## SDRA, Short-chain dehydrogenase/reductase SDRA in Arabidopsis thaliana [Q9S9W2]

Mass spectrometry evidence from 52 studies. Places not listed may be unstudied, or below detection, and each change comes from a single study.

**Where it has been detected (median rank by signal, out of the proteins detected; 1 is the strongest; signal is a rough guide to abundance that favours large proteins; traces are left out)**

- cell suspension culture; rank 1200 of 4800 (1 study)
- dry seed; rank 950 of 2800 (1 study)
- seed; rank 700 of 1400 (3 studies, 670 to 1100)
- root; rank 1300 of 4800 (7 studies, 310 to 1600)
- leaf; rank 1300 of 3000 (9 studies, middle half 1100 to 1600)
- cultured cells; rank 1500 of 3500 (3 studies, 950 to 3700)
- rosette; rank 1800 of 3800 (3 studies, 1500 to 2700)
- shoot; rank 2200 of 5200 (4 studies, 1800 to 2300)
- seedling; rank 2000 of 4200 (14 studies, middle half 1300 to 2200)
- whole plant; rank 2200 of 4600 (5 studies, 1600 to 5100)
- mature pollen; rank 2000 of 3700 (1 study)
- leaf epidermis (Arabidopsis thaliana with Fusarium graminearum); rank 2400 of 3600 (1 study)

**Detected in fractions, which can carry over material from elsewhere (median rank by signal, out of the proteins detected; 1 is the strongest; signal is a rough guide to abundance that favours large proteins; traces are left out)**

- seed, monosomes; rank 1300 of 6300 (1 study)
- cell suspension culture, soluble fraction; rank 1500 of 6000 (1 study)

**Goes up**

- pNHP2 line vs wild type — leaves of 28-day-old Arabidopsis thaliana plants — 1.7x (n=3)
- 150 mM NaCl for 2 days vs untreated, in Col-0 — seedlings of Arabidopsis thaliana Col-0 — 2.3x (n=3)
- lincomycin vs untreated, in Col-0 — 6-day-old Arabidopsis thaliana Col-0 seedlings — 1.8x (n=3)

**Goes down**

- 48 h white light vs 0 h (etiolated) — whole seedlings of Arabidopsis thaliana Col-0 grown 3 days in the dark — 2x (n=3)
- 72 h white light vs 0 h (etiolated) — whole seedlings of Arabidopsis thaliana Col-0 grown 3 days in the dark — 2.3x (n=3)
- 96 h white light vs 0 h (etiolated) — whole seedlings of Arabidopsis thaliana Col-0 grown 3 days in the dark — 2.3x (n=3)
- nitrogen starvation vs control with nitrogen — Arabidopsis thaliana Col-0 plants — 2x (n=4)
- nitrogen starvation vs control with nitrogen, in atg5 knockout — Arabidopsis thaliana plants — 2.5x (n=4)
- nitrogen starvation vs control with nitrogen, in atg8 nine-gene mutant — Arabidopsis thaliana plants — 5.7x (n=4)

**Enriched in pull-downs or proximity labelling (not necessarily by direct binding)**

- MTF BirA mitochondrial pull-down vs wild-type control pull-down — streptavidin pull-downs of mitochondria from Arabidopsis thaliana root cell cultures — 3.2x (n=3)
- mRACE pull-down of MTF-labelled mitochondria vs wild-type negative control, root cultures — mRACE affinity purifications from Arabidopsis thaliana root cultures — 3.5x (n=3)
- mRACE pull-down of MTF-labelled mitochondria vs wild-type negative control, seedlings — mRACE affinity purifications from seedlings of Arabidopsis thaliana — 2.9x (n=4)